**Madd, MAP kinase-activating death domain protein in Mus musculus**

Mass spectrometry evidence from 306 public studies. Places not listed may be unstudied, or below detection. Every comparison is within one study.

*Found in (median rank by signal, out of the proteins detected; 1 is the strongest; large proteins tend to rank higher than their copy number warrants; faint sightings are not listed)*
corpus callosum [#420 of 5100 (2 studies, 290 to 560)]
thalamus [#550 of 5200 (2 studies, 310 to 790)]
activated CD4+ T cells [#560 of 4600 (2 studies, 540 to 570)]
prefrontal cortex [#610 of 5600 (4 studies, 460 to 920)]
cultured hippocampal neurons [#670 of 4400 (1 study)]
neural retina [#850 of 6200 (2 studies, 660 to 1000)]
frontal cortex [#810 of 5400 (2 studies, 670 to 940)]
cerebral cortex [#800 of 4800 (14 studies, middle half 660 to 1400)]
medial prefrontal cortex [#580 of 2400 (1 study)]
naive CD4+ T cells [#770 of 4200 (2 studies, 540 to 1000)]
striatum [#940 of 5400 (8 studies, middle half 780 to 1100)]
Th17 cells [#1100 of 6000 (1 study)]
olfactory bulb [#970 of 4800 (2 studies, 820 to 1100)]
brain [#940 of 4400 (44 studies, middle half 730 to 1400)]
hippocampus [#920 of 4100 (42 studies, middle half 730 to 1100)]
cortical neurons (Mus musculus with West Nile virus) [#1000 of 4800 (1 study)]
retina [#950 of 3800 (14 studies, middle half 730 to 1300)]
hippocampal graft (Homo sapiens with Mus musculus) [#1400 of 7600 (1 study)]
Purkinje cells [#880 of 2600 (1 study)]
hippocampal neurons [#1500 of 7300 (2 studies, 1200 to 1800)]
hypothalamus [#1300 of 5000 (8 studies, middle half 1100 to 1600)]
cortical neurons [#1300 of 4900 (7 studies, 540 to 2500)]
mixed forebrain culture [#1100 of 3300 (1 study)]
dentate gyrus [#1200 of 3800 (2 studies, 960 to 1400)]
cortex [#1100 of 3400 (4 studies, 590 to 1600)]
midbrain [#1400 of 5100 (1 study)]
preosteoclasts [#1700 of 5600 (1 study)]
naive CD8+ T cells [#1600 of 4700 (2 studies, 1500 to 1600)]
primary neurons [#2200 of 9200 (1 study)]
nucleus accumbens [#900 of 1500 (3 studies, 690 to 1000)]
forebrain [#2000 of 7600 (1 study)]
bone marrow inflammatory monocytes [#1900 of 6700 (1 study)]
caudate putamen [#900 of 1500 (1 study)]
ventral tegmental area [#1300 of 3200 (1 study)]
cerebellum [#1500 of 3600 (11 studies, middle half 1300 to 1700)]
MH22a cells [#1900 of 6300 (1 study)]
induced regulatory T cells [#1600 of 3800 (1 study)]
testis [#2500 of 8600 (3 studies, 2200 to 4700)]
motor cortex [#1200 of 2100 (1 study)]
mast cells [#2200 of 6600 (1 study)]
brainstem [#2000 of 5000 (2 studies, 1400 to 2500)]
blood myeloid cells [#2200 of 6000 (1 study)]
B cells [#2400 of 6800 (2 studies, 1700 to 3000)]
hippocampal slice culture [#1200 of 1700 (1 study)]
CD4+ T cells [#2500 of 7100 (7 studies, 1400 to 3300)]
Th2 cells [#2500 of 7200 (2 studies, 2100 to 2900)]
NSC-34 cells [#2400 of 6300 (1 study)]
pancreatic islets [#2500 of 7200 (4 studies, 1800 to 3000)]
cortical GFP-negative cells [#2000 of 4700 (1 study)]
γδT17 cells [#2400 of 6100 (1 study)]
T cells [#2400 of 6100 (3 studies, 2000 to 3200)]
oocytes [#1900 of 3600 (2 studies, 1600 to 2200)]
full-grown oocytes [#2100 of 4200 (1 study)]
CD8+ T cells [#2600 of 6700 (12 studies, middle half 2400 to 3100)]
activated splenocytes [#2300 of 5000 (1 study)]
lymph node T cells [#2700 of 7000 (1 study)]
N9 microglia [#2600 of 6300 (1 study)]
hippocampal CA pyramidal cell layer [#2000 of 3800 (1 study)]
immortalized bone marrow-derived macrophages [#2400 of 5100 (3 studies, 2300 to 3900)]
spermatocytes [#2800 of 7000 (1 study)]
cytotoxic T cells [#2800 of 6600 (5 studies, 2300 to 2900)]
Neuro-2a cells [#3000 of 7200 (2 studies, 1600 to 4300)]
MIN6 cells [#2600 of 5600 (2 studies, 1500 to 3800)]
cortico-hippocampal neurons [#2200 of 3800 (1 study)]
blood progenitor cells [#3300 of 8300 (1 study)]
femur [#2900 of 6200 (1 study)]
T-cell blasts [#2400 of 4100 (1 study)]
spinal cord [#2200 of 3500 (3 studies, 2000 to 2200)]
colon [#2800 of 5300 (2 studies, 1500 to 4000)]
blood basophils [#2300 of 3700 (1 study)]
dentate gyrus granule cell layer [#2400 of 3700 (1 study)]
forebrain excitatory neurons [#2700 of 4700 (1 study)]
bone marrow monocytes [#2500 of 4100 (1 study)]
ML-1 cells [#3300 of 7000 (1 study)]
lineage-negative bone marrow cells [#2600 of 4000 (1 study)]
colon epithelial cells [#3600 of 7700 (1 study)]
spleen B cells [#3300 of 5900 (2 studies, 2900 to 3700)]
MII oocytes [#3100 of 5200 (2 studies, 2900 to 3300)]
activated B cells [#3800 of 7800 (2 studies, 3500 to 4100)]
microglia [#3500 of 6800 (2 studies, 3000 to 4100)]
spinal cord macrophages [#3900 of 8400 (1 study)]
E0771 cells [#3300 of 6000 (1 study)]
late 1-cell embryo [#3100 of 5200 (2 studies, 2900 to 3400)]
IMG microglial cells [#3800 of 7700 (2 studies, 2600 to 5000)]
peritoneal macrophages [#3600 of 6800 (1 study)]
late 2-cell embryo [#3200 of 5200 (2 studies, 2800 to 3500)]
peritoneal exudate cells [#3000 of 4700 (1 study)]
embryonic cerebral cortex [#3500 of 6200 (2 studies, 2700 to 4300)]
peritoneal mast cells [#3100 of 4700 (1 study)]
embryonic stem cells [#3300 of 5200 (2 studies, 3100 to 3500)]
round spermatids [#3800 of 7000 (1 study)]
lung [#3800 of 6800 (2 studies, 2000 to 5500)]
natural killer cells [#3200 of 4600 (1 study)]
embryo head [#4000 of 7400 (1 study)]
dorsal root ganglion [#4400 of 8800 (2 studies, 4200 to 4700)]
bone marrow-derived macrophages [#3800 of 6300 (5 studies, 1600 to 5100)]
NIH-3T3 cells [#4000 of 6800 (1 study)]
pelvis [#3800 of 6100 (1 study)]
cortical astrocytes [#4000 of 6500 (1 study)]
thymus [#4500 of 8000 (1 study)]
mini-oocytes [#3900 of 6000 (1 study)]
spleen [#4300 of 7100 (4 studies, 2000 to 5600)]
forearm bone [#4100 of 6400 (1 study)]
AML cells [#3900 of 5600 (1 study)]
BV-2 cells [#4400 of 7100 (2 studies, 3800 to 5000)]
MutuDC cells [#4200 of 6400 (1 study)]
pancreas [#4700 of 7900 (1 study)]
brain endothelial cells [#4700 of 7200 (1 study)]
spermatogonia [#5000 of 7300 (1 study)]
visceral adipose tissue [#5900 of 8700 (1 study)]
glomeruli [#6300 of 9700 (1 study)]
hepatoma cells [#6000 of 8600 (1 study)]

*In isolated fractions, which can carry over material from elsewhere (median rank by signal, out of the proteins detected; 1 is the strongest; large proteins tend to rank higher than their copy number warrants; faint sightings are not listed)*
cerebral cortex, synaptoneurosomes [#280 of 8600 (1 study)]
hippocampus, FACS-sorted mossy fiber synaptosomes [#310 of 2400 (1 study)]
brain, synaptoneurosomes [#530 of 4300 (1 study)]
hippocampus, autophagic vesicles [#350 of 1800 (1 study)]
brain, membranes [#650 of 4300 (2 studies, 600 to 690)]
striatum, synaptosomes [#930 of 7800 (1 study)]
brain, synaptic vesicles [#630 of 3100 (1 study)]
synaptosomes [#650 of 3000 (1 study)]
hippocampus, cytosol [#1100 of 7800 (1 study)]
cerebral cortex, synaptosomes [#970 of 6400 (2 studies, 560 to 1400)]
hippocampus, synaptosomes [#910 of 5000 (3 studies, 530 to 1500)]
striatum synaptosomes, synaptosomes [#690 of 2500 (1 study)]
brain, mitochondria [#830 of 3100 (1 study)]
cerebral cortex, cytosol [#1400 of 8200 (1 study)]
cerebellum, synaptic membranes [#900 of 3000 (1 study)]

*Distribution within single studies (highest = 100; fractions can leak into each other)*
brain 100, kidney 14, liver 11
brain 100, liver 23, kidney 20
brain 100, bone marrow 19, spleen 18, stomach 14, down to lung 13
sciatic nerve 100, dorsal spinal cord 78, dorsal root ganglion 29, paw skin 13
fractions of neural stem cells: nucleus 100, whole 29, cytosol 27

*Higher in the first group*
sorted CD45-intermediate B220-intermediate IgM-negative pro- and pre-B cell precursors from bone marrow of mice | leukemia with heterozygous mutant IL7R vs control pro/pre-B cells | 1.8x (n=3)
brain of C57BL/6J mice | 4 weeks vs 1 week of age | 1.8x (n=9)
C2C12 mouse myoblast cell lysates | Igf2 GGCT motif deletion vs wild type | 1.5x
cultured Kras-driven mouse cancer cells (PMXS vector control line) | 24 h starvation vs untreated | 1.4x (n=3)
livers of adult female mice after 24 h fasting | hepatocyte Tsc1 knockout with RagA GTP vs wild type | 1.4x (n=4)
neocortex lysate of CD-1 mice | E15.5 vs E14 | 2x (n=3)
oocytes isolated from mouse ovaries | postnatal day 15 vs day 10 | 2x (n=6)
sciatic nerve of 4-week-old female mice | spared nerve injury vs sham surgery, 7 days after | 1.5x (n=6)
spleen of C57BL/6J mice | 4 weeks vs 1 week of age | 2x (n=10)

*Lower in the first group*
primary B cells from mouse lymph nodes, activated in culture | LPS + IL-4 stimulation vs naive | 1.7x (n=3)
primary B cells from mouse lymph nodes | activated vs naive | 2.4x (n=3)
B cells purified from lymph nodes of adult C57BL/6 mice | anti-IgM (40 h) vs naive | 2.3x (n=3)
B cells purified from lymph nodes of adult C57BL/6 mice | anti-IgM + anti-CD40 (40 h) vs naive | 2.6x (n=3)
B cells purified from lymph nodes of adult C57BL/6 mice | anti-IgM + anti-CD40 + IL-4 (40 h) vs naive | 2.7x (n=3)
primary CD4+ T cells from mice transduced with an empty vector | CD3/CD28 activation for 24 h vs non-stimulated, empty vector | 1.7x (n=4)
primary CD4+ T cells from mice transduced with an empty vector | CD3/CD28 activation for 48 h vs non-stimulated, empty vector | 2.1x (n=4)
CD8+ T cells from wild-type mice | CD3/CD28 stimulation for 48 h vs not stimulated, Foxk1 knockout | 2.4x (n=4)
decellularized extracellular matrix of colon from mice | DSS colitis day 80 vs healthy | 2.6x (n=5)
EpCAM+ colonic epithelial cells sorted from distal colon of C57BL/6 mice | wild-type C. rodentium-attached cells (6 dpi) vs uninfected | 1.3x (n=3)
EpCAM+ colonic epithelial cells sorted from distal colon of C57BL/6 mice | CRM12 C. rodentium-attached cells (6 dpi) vs uninfected | 1.4x (n=3)
heart tissue of mice | heterozygous Chchd10 mutant knock-in vs wild type | 1.9x (n=4)
oocyte-like cells (mini-oocytes) induced in culture from mouse embryonic stem cells vs fully grown oocytes collected from ovaries of mice | 4F mini-oocytes (day 21) vs in vivo fully grown oocytes | 3.9x (n=3)
oocyte-like cells (mini-oocytes) induced in culture from mouse embryonic stem cells vs fully grown oocytes collected from ovaries of mice | 8F mini-oocytes (day 21) vs in vivo fully grown oocytes | 3.8x (n=3)
YFP-high sorted Purkinje neurons of mice | Mfn2 knockout vs control, at 8 weeks | 1.5x (n=3)
striatum of mice | R6/2 vs non-carrier, both with astrocyte-targeted ZFP | 2.4x (n=3)
synaptic membrane fraction from striatum of mice | glutamatergic neuron-specific Fbxo7 knockout vs wild type | 1.9x (n=3)

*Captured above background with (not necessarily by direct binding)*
streptavidin pull-downs from plantar paw skin of adult mice fed biotin water | Advillin-Cre TurboID vs Cre-negative control, both given biotin water | quantified only in TurboID peripheral terminals (n=9)

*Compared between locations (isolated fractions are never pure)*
Mus musculus | brain capillary fraction vs whole brain lysate | 4.5x lower (n=4)
Mus musculus | isolated brain endothelial cells vs full brain tissue | 150x lower (n=4)
Mus musculus | dorsal spinal cord vs dorsal root ganglia | 2.7x higher (n=6)
Mus musculus | heart vs skeletal muscle | 2.5x lower (n=4)
Mus musculus | kidney vs brain | 7.1x lower (n=2)
Mus musculus | kidney vs brain | 5.1x lower (n=2)
Mus musculus | liver vs brain | 9.2x lower (n=2)
Mus musculus | liver vs brain | 4.3x lower (n=2)
mouse neural stem cells | nucleus vs whole cell input | 2.8x higher (n=4)
mouse neural stem cells | nucleus vs cytosol | 2.9x higher (n=4)
Mus musculus | outer nuclear layer vs photoreceptor segments, in control mice | 1.6x lower (n=6)
Mus musculus T-cell blasts | TIS vs parental cell lysate | 3.5x higher (n=3)

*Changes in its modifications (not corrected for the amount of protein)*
S1237 phosphorylation (Q80U28): ULK1/ULK2 double knockout mouse embryonic fibroblasts | HBSS starvation (1 h) vs fed DMEM, in ULK1-re-expressing cells | 1.6x higher (n=5)
S1237 phosphorylation (Q80U28): mouse NMuMG mammary epithelial cells stably expressing the indicated construct | Fgfr2 lacking exon 18 overexpression vs GFP | quantified only in GFP control (n=4)
S1237 phosphorylation (Q80U28): mouse NMuMG mammary epithelial cells stably expressing the indicated construct | Fgfr2 lacking exon 18 vs full-length Fgfr2 | quantified only in Fgfr2-FL (n=4)
S1271 phosphorylation (Q80U28): hippocampus of adult male C57BL/6N mice | pilocarpine-induced status epilepticus vs mock treatment, both 4 h after, diazepam given to both | 1.3x lower (n=4)
S812 phosphorylation (Q80U28): cultured hippocampal neurons from mouse embryos (DIV21) | high KCl (56 mM, 5 min) vs low KCl (5.6 mM, 5 min) | 1.3x higher (n=4)
S817 phosphorylation (Q80U28): mouse Ba/F3 pro-B cells expressing JAK2 | EPO vs untreated, wild-type JAK2 | quantified only in WT untreated (n=4)
S817 phosphorylation (Q80U28): ULK1/ULK2 double knockout mouse embryonic fibroblasts | HBSS starvation (1 h) vs fed DMEM, in ULK1-re-expressing cells | 2x higher (n=5)
S819 phosphorylation (Q80U28): mouse Ba/F3 pro-B cells expressing JAK2 | JAK2 V617F vs wild-type JAK2, both untreated | 1.9x lower (n=4)
S819 phosphorylation (Q80U28): mouse Ba/F3 pro-B cells expressing JAK2 | EPO vs untreated, wild-type JAK2 | 1.9x lower (n=4)
S819 phosphorylation (Q80U28): mouse NIH3T3 cell clones stably expressing human Erk1 | day 3 vs day 1 after plating, Erk1 R84H | 3.5x lower (n=3)